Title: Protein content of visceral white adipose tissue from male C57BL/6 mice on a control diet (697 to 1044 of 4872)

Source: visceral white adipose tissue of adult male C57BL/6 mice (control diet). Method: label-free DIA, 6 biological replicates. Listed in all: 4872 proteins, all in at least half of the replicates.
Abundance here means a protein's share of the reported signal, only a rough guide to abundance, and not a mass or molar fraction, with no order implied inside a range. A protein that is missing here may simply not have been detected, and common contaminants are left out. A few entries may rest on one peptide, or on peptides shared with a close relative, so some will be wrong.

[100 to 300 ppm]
Lysophosphatidylserine lipase ABHD12 (Abhd12); Phosphatidylserine lipase ABHD16A (Abhd16a); Acyl-CoA dehydrogenase family member 10 (Acad10); Acyl-CoA dehydrogenase family member 11 (Acad11); Acetyl-CoA acetyltransferase, cytosolic (Acat2); Angiotensin-converting enzyme (Ace); Acyl-coenzyme A thioesterase 1 (Acot1); Acyl-coenzyme A thioesterase 9, mitochondrial (Acot9); Medium-chain acyl-CoA ligase ACSF2, mitochondrial (Acsf2); Acylphosphatase-2 (Acyp2); Adenosine kinase (Adk); ADP-dependent glucokinase (Adpgk); Angiotensinogen (Agt); Putative adenosylhomocysteinase 3 (Ahcyl2); Ferroptosis suppressor protein 1 (Aifm2); Protein AMBP (Ambp); Acidic leucine-rich nuclear phosphoprotein 32 family member B (Anp32b); Annexin A11 (Anxa11); AP-1 complex subunit beta-1 (Ap1b1); AP-2 complex subunit alpha-1 (Ap2a1); AP-2 complex subunit mu (Ap2m1).
AP-2 complex subunit sigma (Ap2s1); AP-3 complex subunit beta-1 (Ap3b1); Apoptotic protease-activating factor 1 (Apaf1); Coatomer subunit delta (Arcn1); ADP-ribosylation factor 4 (Arf4); AT-rich interactive domain-containing protein 1A (Arid1a); Actin-related protein 2/3 complex subunit 1B (Arpc1b); Actin-related protein 2/3 complex subunit 2 (Arpc2); Actin-related protein 2/3 complex subunit 3 (Arpc3); Arylsulfatase A (Arsa); Asparagine synthetase [glutamine-hydrolyzing] (Asns); Argininosuccinate synthase (Ass1); Copper transport protein ATOX1 (Atox1); Sodium/potassium-transporting ATPase subunit alpha-2 (Atp1a2); Sarcoplasmic/endoplasmic reticulum calcium ATPase 3 (Atp2a3); V-type proton ATPase catalytic subunit A (Atp6v1a); V-type proton ATPase subunit B, brain isoform (Atp6v1b2); Methylglutaconyl-CoA hydratase, mitochondrial (Auh); Basal cell adhesion molecule (Bcam); 2-oxoisovalerate dehydrogenase subunit alpha, mitochondrial (Bckdha); Bcl-2-like protein 13 (Bcl2l13).
Betaine--homocysteine S-methyltransferase 1 (Bhmt); Bleomycin hydrolase (Blmh); Bisphosphoglycerate mutase (Bpgm); 3'(2'),5'-bisphosphate nucleotidase 1 (Bpnt1); Golgi-resident adenosine 3',5'-bisphosphate 3'-phosphatase (Bpnt2); Complement C4-B (C4b); Complement component C8 gamma chain (C8g); Calumenin (Calu); Calnexin (Canx); Macrophage-capping protein (Capg); Calpain-1 catalytic subunit (Capn1); Caveolin-1 (Cav1); Carbonyl reductase [NADPH] 2 (Cbr2); Carbonyl reductase [NADPH] 3 (Cbr3); 3-oxoacyl-[acyl-carrier-protein] reductase (Cbr4); Coiled-coil and C2 domain-containing protein 1A (Cc2d1a); T-complex protein 1 subunit beta (Cct2); T-complex protein 1 subunit delta (Cct4); T-complex protein 1 subunit epsilon (Cct5); T-complex protein 1 subunit eta (Cct7); Scavenger receptor cysteine-rich type 1 protein M130 (Cd163).
Macrosialin (Cd68); Complement factor B (Cfb); Complement factor H (Cfh); Complement factor I (Cfi); Cofilin-2 (Cfl2); Choline dehydrogenase, mitochondrial (Chdh); Chloride intracellular channel protein 1 (Clic1); Clathrin light chain B (Cltb); Clustered mitochondria protein homolog (Cluh); Cap-specific mRNA (nucleoside-2'-O-)-methyltransferase 1 (Cmtr1); CCHC-type zinc finger nucleic acid binding protein (Cnbp); Collagen alpha-1(XIV) chain (Col14a1); Collagen alpha-1(XVIII) chain (Col18a1); Collagen alpha-1(I) chain (Col1a1); Collagen alpha-2(IV) chain (Col4a2); Collagen alpha-2(V) chain (Col5a2); Collagen alpha-5(VI) chain (Col6a5); Coronin-1A (Coro1a); Cytochrome c oxidase subunit 5B, mitochondrial (Cox5b); Cytochrome c oxidase subunit 6B1 (Cox6b1); Mast cell carboxypeptidase A (Cpa3).
Carboxypeptidase N subunit 2 (Cpn2); Copine-1 (Cpne1); Carboxypeptidase Q (Cpq); Carbamoyl-phosphate synthase [ammonia], mitochondrial (Cps1); Carnitine O-acetyltransferase (Crat); Cysteine-rich protein 2 (Crip2); Cytokine receptor-like factor 3 (Crlf3); Cathepsin B (Ctsb); Dipeptidyl peptidase 1 (Ctsc); Src substrate cortactin (Cttn); Cytoplasmic FMR1-interacting protein 1 (Cyfip1); Death-associated protein kinase 1 (Dapk1); Lipoamide acyltransferase component of branched-chain alpha-keto acid dehydrogenase complex, mitochondrial (Dbt); Dynactin subunit 2 (Dctn2); DNA damage-binding protein 1 (Ddb1); ATP-dependent RNA helicase DDX3X (Ddx3x); Derlin-1 (Derl1); Desmin (Des); Dehydrogenase/reductase SDR family member 4 (Dhrs4); Dynamin-1-like protein (Dnm1l); Dipeptidyl peptidase 4 (Dpp4).
Developmentally-regulated GTP-binding protein 2 (Drg2); Dual specificity protein phosphatase 3 (Dusp3); Dynein light chain 1, cytoplasmic (Dynll1); EH domain-containing protein 3 (Ehd3); Etoposide-induced protein 2.4 (Ei24); Eukaryotic translation initiation factor 2 subunit 1 (Eif2s1); Eukaryotic translation initiation factor 2 subunit 3, Y-linked (Eif2s3y); Eukaryotic translation initiation factor 3 subunit C (Eif3c); Eukaryotic translation initiation factor 3 subunit G (Eif3g); Eukaryotic translation initiation factor 4E-binding protein 1 (Eif4ebp1); Eukaryotic translation initiation factor 4H (Eif4h); Elastin (Eln); Echinoderm microtubule-associated protein-like 2 (Eml2); Beta-enolase (Eno3); Bifunctional glutamate/proline--tRNA ligase (Eprs1); Endoplasmic reticulum aminopeptidase 1 (Erap1); Erlin-2 (Erlin2); Extended synaptotagmin-2 (Esyt2); Eukaryotic peptide chain release factor subunit 1 (Etf1); Oxaloacetate tautomerase Fahd2a, mitochondrial (Fahd2a); Phenylalanine--tRNA ligase beta subunit (Farsb).
Adrenodoxin, mitochondrial (Fdx1); Fumarate hydratase, mitochondrial (Fh); Four and a half LIM domains protein 1 (Fhl1); Peptidyl-prolyl cis-trans isomerase FKBP3 (Fkbp3); Filamin-B (Flnb); Flotillin-1 (Flot1); Dimethylaniline monooxygenase [N-oxide-forming] 2 (Fmo2); Galactokinase (Galk1); Galactose mutarotase (Galm); Polypeptide N-acetylgalactosaminyltransferase 2 (Galnt2); Glycine--tRNA ligase (Gars1); Glutamine amidotransferase-like class 1 domain-containing protein 3, mitochondrial (Gatd3); Vitamin D-binding protein (Gc); Glutaryl-CoA dehydrogenase, mitochondrial (Gcdh); Beta-galactosidase (Glb1); Glutaredoxin-3 (Glrx3); Glutaredoxin-related protein 5, mitochondrial (Glrx5); Mannose-1-phosphate guanylyltransferase catalytic subunit beta (Gmppb); Guanine nucleotide-binding protein G(i) subunit alpha-2 (Gnai2); Glycerol-3-phosphate acyltransferase 3 (Gpat3); Glutathione reductase, mitochondrial (Gsr).
Glutathione S-transferase A4 (Gsta4); Glutathione S-transferase Mu 5 (Gstm5); Glutathione S-transferase theta-1 (Gstt1); Glycogenin-1 (Gyg1); H-2 class I histocompatibility antigen, D-B alpha chain (H2-D1); Histidine--tRNA ligase, cytoplasmic (Hars1); Vigilin (Hdlbp); Heme-binding protein 1 (Hebp1); Adenosine 5'-monophosphoramidase HINT2 (Hint2); Hexokinase-1 (Hk1); Hexokinase-2 (Hk2); Histamine N-methyltransferase (Hnmt); Heterogeneous nuclear ribonucleoprotein A/B (Hnrnpab); Heterogeneous nuclear ribonucleoprotein M (Hnrnpm); Heterogeneous nuclear ribonucleoprotein U-like protein 2 (Hnrnpul2); Heterochromatin protein 1-binding protein 3 (Hp1bp3); Hypoxanthine-guanine phosphoribosyltransferase (Hprt1); Hydroxysteroid dehydrogenase-like protein 2 (Hsdl2); Heat shock 70 kDa protein 12A (Hspa12a); Heat shock protein beta-8 (Hspb8); Isoleucine--tRNA ligase, mitochondrial (Iars2).
Insulin-degrading enzyme (Ide); Isocitrate dehydrogenase [NAD] subunit gamma 1, mitochondrial (Idh3g); Ig gamma-1 chain C region secreted form (Ighg1); Indolethylamine N-methyltransferase (Inmt); Ubiquitin-like protein ISG15 (Isg15); Isochorismatase domain-containing protein 2A (Isoc2a); Integrin alpha-6 (Itga6); Inter alpha-trypsin inhibitor, heavy chain 4 (Itih4); BTB/POZ domain-containing protein KCTD12 (Kctd12); Far upstream element-binding protein 2 (Khsrp); Keratin, type I cytoskeletal 18 (Krt18); Keratin, type I cytoskeletal 19 (Krt19); Trans-L-3-hydroxyproline dehydratase (L3hypdh); Lysosome-associated membrane glycoprotein 1 (Lamp1); Galectin-12 (Lgals12); Galectin-3 (Lgals3); Leucyl-cystinyl aminopeptidase (Lnpep); Lysophospholipid acyltransferase 5 (Lpcat3); Acyl-CoA:lysophosphatidylglycerol acyltransferase 1 (Lpgat1); Lipoprotein lipase (Lpl); Leucine-rich PPR motif-containing protein, mitochondrial (Lrpprc).
Acyl-protein thioesterase 1 (Lypla1); Amine oxidase [flavin-containing] B (Maob); Microtubule-associated protein 1 light chain 3 beta (Map1lc3b); Mitogen-activated protein kinase 3 (Mapk3); Myristoylated alanine-rich C-kinase substrate (Marcks); S-adenosylmethionine synthase isoform type-2 (Mat2a); Mitoguardin 2 (Miga2); Adenylyltransferase and sulfurtransferase MOCS3 (Mocs3); Mannose-P-dolichol utilization defect 1 protein (Mpdu1); Macrophage mannose receptor 1 (Mrc1); Mitochondrial peptide methionine sulfoxide reductase (Msra); S-methyl-5'-thioadenosine phosphorylase (Mtap); ATP synthase F(0) complex subunit 8 (Mtatp8); Nascent polypeptide-associated complex subunit alpha, muscle-specific form (Naca); N-acetyl-D-glucosamine kinase (Nagk); Asparagine--tRNA ligase, cytoplasmic (Nars1); NAD(P)H-hydrate epimerase (Naxe); Nucleolin (Ncl); NADH dehydrogenase [ubiquinone] 1 alpha subcomplex subunit 10, mitochondrial (Ndufa10); NADH dehydrogenase [ubiquinone] 1 alpha subcomplex subunit 12 (Ndufa12); NADH dehydrogenase [ubiquinone] 1 alpha subcomplex subunit 2 (Ndufa2).
NADH dehydrogenase [ubiquinone] 1 alpha subcomplex subunit 3 (Ndufa3); NADH dehydrogenase [ubiquinone] 1 beta subcomplex subunit 11, mitochondrial (Ndufb11); NADH dehydrogenase [ubiquinone] 1 subunit C2 (Ndufc2); NADH dehydrogenase [ubiquinone] iron-sulfur protein 7, mitochondrial (Ndufs7); NADH dehydrogenase [ubiquinone] iron-sulfur protein 8, mitochondrial (Ndufs8); NADH dehydrogenase [ubiquinone] flavoprotein 2, mitochondrial (Ndufv2); E3 ubiquitin-protein ligase NEDD4-like (Nedd4l); BOS complex subunit NOMO1 (Nomo1); GTPase NRas (Nras); Sterol-4-alpha-carboxylate 3-dehydrogenase, decarboxylating (Nsdhl); Vesicle-fusing ATPase (Nsf); NSFL1 cofactor p47 (Nsfl1c); Peroxisomal coenzyme A diphosphatase NUDT7 (Nudt7); Mimecan (Ogn); Oligophrenin-1 (Ophn1); 5-oxoprolinase (Oplah); Succinyl-CoA:3-ketoacid coenzyme A transferase 1, mitochondrial (Oxct1); Proliferation-associated protein 2G4 (Pa2g4); Prenylcysteine oxidase 1 (Pcyox1); Pyruvate dehydrogenase protein X component, mitochondrial (Pdhx); PDZ and LIM domain protein 1 (Pdlim1).
Pyridoxal kinase (Pdxk); Xaa-Pro dipeptidase (Pepd); Prohibitin 1 (Phb1); PHD finger protein 20-like protein 1 (Phf20l1); Pleckstrin homology-like domain family A member 3 (Phlda3); Phytanoyl-CoA hydroxylase-interacting protein (Phyhip); Phosphatidylinositol-binding clathrin assembly protein (Picalm); 1-phosphatidylinositol 3-phosphate 5-kinase (Pikfyve); Phosphatidylinositol transfer protein beta isoform (Pitpnb); Membrane-associated phosphatidylinositol transfer protein 2 (Pitpnm2); 1-phosphatidylinositol 4,5-bisphosphate phosphodiesterase delta-1 (Plcd1); Plastin-3 (Pls3); Serine/threonine-protein phosphatase PP1-gamma catalytic subunit (Ppp1cc); Protein phosphatase 1 regulatory subunit 21 (Ppp1r21); Guanine nucleotide-exchange factor SEC12 (Preb); cAMP-dependent protein kinase catalytic subunit alpha (Prkaca); Proteasome subunit beta type-10 (Psmb10); Proteasome subunit beta type-2 (Psmb2); Proteasome subunit beta type-3 (Psmb3); Proteasome subunit beta type-4 (Psmb4); 26S proteasome regulatory subunit 6A (Psmc3).
26S proteasome non-ATPase regulatory subunit 11 (Psmd11); 26S proteasome non-ATPase regulatory subunit 13 (Psmd13); 26S proteasome non-ATPase regulatory subunit 14 (Psmd14); 26S proteasome non-ATPase regulatory subunit 8 (Psmd8); Prostaglandin reductase 2 (Ptgr2); Prothymosin alpha (Ptma); Tyrosine-protein phosphatase non-receptor type 11 (Ptpn11); Transcriptional activator protein Pur-alpha (Pura); Glycogen phosphorylase, liver form (Pygl); Glutamine--tRNA ligase (Qars1); Nicotinate-nucleotide pyrophosphorylase [carboxylating] (Qprt); Sulfhydryl oxidase 1 (Qsox1); Ras-related protein Rab-1B (Rab1b); Ras-related protein Rab-3D (Rab3d); Ras-related protein Rab-5B (Rab5b); Ras-related protein Rab-5C (Rab5c); Ras-related protein Rab-6A (Rab6a); Receptor expression-enhancing protein 6 (Reep6); Regucalcin (Rgn); Large ribosomal subunit protein eL13 (Rpl13); Large ribosomal subunit protein eL15 (Rpl15).
Large ribosomal subunit protein uL14 (Rpl23); Large ribosomal subunit protein eL27 (Rpl27); Large ribosomal subunit protein eL30 (Rpl30); Large ribosomal subunit protein eL31 (Rpl31); Large ribosomal subunit protein uL4 (Rpl4); Large ribosomal subunit protein uL10 (Rplp0); Dolichyl-diphosphooligosaccharide--protein glycosyltransferase subunit 2 (Rpn2); Small ribosomal subunit protein uS17 (Rps11); Small ribosomal subunit protein eS12 (Rps12); Small ribosomal subunit protein uS11 (Rps14); Small ribosomal subunit protein eS19 (Rps19); Small ribosomal subunit protein uS5 (Rps2); Small ribosomal subunit protein eS1 (Rps3a); Small ribosomal subunit protein eS6 (Rps6); Ribosomal protein S6 kinase alpha-3 (Rps6ka3); Small ribosomal subunit protein eS7 (Rps7); Small ribosomal subunit protein eS8 (Rps8); Ras suppressor protein 1 (Rsu1); Deoxynucleoside triphosphate triphosphohydrolase SAMHD1 (Samhd1); Sorting and assembly machinery component 50 homolog (Samm50); Serine--tRNA ligase, cytoplasmic (Sars1).
Succinate dehydrogenase [ubiquinone] flavoprotein subunit, mitochondrial (Sdha); Septin-2 (Septin2); Alpha-2-antiplasmin (Serpinf2); Splicing factor, proline- and glutamine-rich (Sfpq); Sigma non-opioid intracellular receptor 1 (Sigmar1); Mitochondrial carnitine/acylcarnitine carrier protein (Slc25a20); Solute carrier family 2, facilitated glucose transporter member 4 (Slc2a4); Amino acid transporter heavy chain SLC3A2 (Slc3a2); SWI/SNF-related matrix-associated actin-dependent regulator of chromatin subfamily A member 2 (Smarca2); Staphylococcal nuclease domain-containing protein 1 (Snd1); Sorting nexin-1 (Snx1); Sorting nexin-3 (Snx3); Sortilin (Sort1); Sulfide:quinone oxidoreductase, mitochondrial (Sqor); Sorcin (Sri); Serine/arginine-rich splicing factor 3 (Srsf3); Stromal interaction molecule 1 (Stim1); Dolichyl-diphosphooligosaccharide--protein glycosyltransferase subunit STT3B (Stt3b); Sulfotransferase 1A1 (Sult1a1); Seminal vesicle secretory protein 3A (Svs3a); Seminal vesicle secretory protein 5 (Svs5).
Heterogeneous nuclear ribonucleoprotein Q (Syncrip); Tapasin (Tapbp); TAR DNA-binding protein 43 (Tardbp); Threonine--tRNA ligase 1, cytoplasmic (Tars1); Threonine--tRNA ligase 2, cytoplasmic (Tars3); Tubulin-folding cofactor B (Tbcb); Tudor domain-containing protein 1 (Tdrd1); Thyroid hormone-inducible hepatic protein (Thrsp); Tight junction protein 2 (Tjp2); Talin-2 (Tln2); Transmembrane emp24 domain-containing protein 10 (Tmed10); Transmembrane emp24 domain-containing protein 4 (Tmed4); Transmembrane protein 120A (Tmem120a); Lamina-associated polypeptide 2, isoforms beta/delta/epsilon/gamma (Tmpo); Tropomyosin alpha-4 chain (Tpm4); Transcription intermediary factor 1-beta (Trim28); Translocator protein (Tspo); Thiosulfate sulfurtransferase (Tst); Tubulin beta-6 chain (Tubb6); Twinfilin-1 (Twf1); Thioredoxin domain-containing protein 5 (Txndc5).
Thioredoxin-like protein 1 (Txnl1); Ubiquitin-conjugating enzyme E2 K (Ube2k); NEDD8-conjugating enzyme Ubc12 (Ube2m); UDP-glucose:glycoprotein glucosyltransferase 1 (Uggt1); Ubiquitin carboxyl-terminal hydrolase 14 (Usp14); Vesicle-associated membrane protein-associated protein A (Vapa); Vesicle-associated membrane protein-associated protein B (Vapb); Valine--tRNA ligase (Vars1); Intermembrane lipid transfer protein VPS13C (Vps13c); Vacuolar protein sorting-associated protein 26B (Vps26b); Vacuolar protein sorting-associated protein 37A (Vps37a); 14-3-3 protein eta (Ywhah).